Streptomyces coelicolor Oxidoreductase (SCO2847)

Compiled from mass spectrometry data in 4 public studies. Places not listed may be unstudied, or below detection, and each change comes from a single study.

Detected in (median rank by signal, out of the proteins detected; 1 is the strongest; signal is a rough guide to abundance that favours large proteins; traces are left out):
• cultured cells | no. 1100 of 1800 (3 studies, 390 to 1300)

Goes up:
• mycelium of Streptomyces coelicolor M1152 from batch fermentations vs mycelium of Streptomyces coelicolor M145 from batch fermentations | M1152 vs M145 at 33 h after inoculation | 2.7× (n=3)
• Streptomyces coelicolor colonies grown on SFM agar | strain 2H1A vs wild type | 2.6× (n=3)
• Streptomyces coelicolor colonies grown on SFM agar | strain 9H1A vs wild type | 2.1× (n=3)
• Streptomyces coelicolor colonies grown on SFM agar | strain 9H1B vs wild type | 1.5× (n=3)